== SMT2 – 24-methylenesterol C-methyltransferase 2, Arabidopsis thaliana [Q39227] ==

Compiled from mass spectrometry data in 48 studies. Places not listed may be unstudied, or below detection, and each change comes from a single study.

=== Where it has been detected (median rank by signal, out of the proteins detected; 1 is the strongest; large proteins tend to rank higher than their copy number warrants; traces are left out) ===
- cell suspension culture; no. 810 of 4800 (1 study)
- root; no. 1200 of 6600 (5 studies, 960 to 1400)
- leaf epidermis; no. 1100 of 3700 (1 study)
- rosette; no. 1200 of 3800 (3 studies, 520 to 1400)
- embryo; no. 870 of 1900 (1 study)
- shoot; no. 1400 of 4400 (5 studies, 860 to 2100)
- whole plant; no. 1400 of 4600 (5 studies, 1100 to 1900)
- leaf; no. 1200 of 3100 (5 studies, 1100 to 2200)
- seedling; no. 1400 of 4000 (15 studies, middle half 1000 to 1700)
- seed; no. 2000 of 7800 (1 study)
- cultured cells; no. 1400 of 3500 (3 studies, 960 to 1500)
- leaf epidermis (Arabidopsis thaliana with Fusarium graminearum); no. 1500 of 3600 (1 study)
- dry seed; no. 1800 of 2800 (1 study)

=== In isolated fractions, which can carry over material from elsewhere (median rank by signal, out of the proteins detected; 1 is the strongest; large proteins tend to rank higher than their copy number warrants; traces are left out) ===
- inflorescence, nuclei-enriched extract; no. 760 of 3200 (1 study)
- chloroplasts; no. 960 of 3700 (1 study)
- seed, polysomes; no. 1200 of 5300 (1 study)
- seed, monosomes; no. 1700 of 6300 (1 study)

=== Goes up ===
- Arabidopsis thaliana plants | nitrogen starvation vs control with nitrogen, in atg8 nine-gene mutant | 1.6× (n=4)

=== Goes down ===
- seeds of Arabidopsis thaliana accession Cvi-0 vs seeds of Arabidopsis thaliana accession Col-0 | Cvi-0 vs Col-0, imbibed seeds, polysomal fraction | 1.9× (n=3)
- axenic Arabidopsis thaliana seedlings grown in vitro for 24 days | chs5 mutant vs Col-0 wild type, both mock-inoculated | 2.9× (n=3)
- Arabidopsis thaliana Col-0 plants | carbon starvation vs control with carbon | 3.6× (n=4)
- Arabidopsis thaliana plants | carbon starvation vs control with carbon, in atg5 knockout | 3.3× (n=4)
- Arabidopsis thaliana plants | carbon starvation vs control with carbon, in atg7 knockout | 8× (n=4)
- Arabidopsis thaliana plants | carbon starvation vs control with carbon, in atg8 nine-gene mutant | 2.8× (n=4)

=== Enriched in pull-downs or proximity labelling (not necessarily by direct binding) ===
- streptavidin pull-downs from roots of Arabidopsis thaliana seedlings fed biotin | CASP1-TurboID vs cytosolic TurboID | 11× (n=3)
- streptavidin pull-downs from roots of Arabidopsis thaliana seedlings fed biotin | CASP1-TurboID vs plasma membrane TurboID (SYP122) | 15× (n=3)
- anti-GFP pull-downs from three-week-old Arabidopsis thaliana plants | SWP73B-YFP pull-down vs YFP-only control | 2.2× (n=6)
- click-enriched newly synthesized proteins from Arabidopsis thaliana seedlings | AHA-labelled click enrichment vs no-AHA control | 2× (n=4)

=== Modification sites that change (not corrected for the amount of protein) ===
- K270 ubiquitination (K-ε-GG) (Q39227): 10-day-old Arabidopsis thaliana seedlings | dexamethasone (10 µM, 6 h, VND7 induction) vs mock, in VND7-VP16-GR line | 1.6× lower (n=4)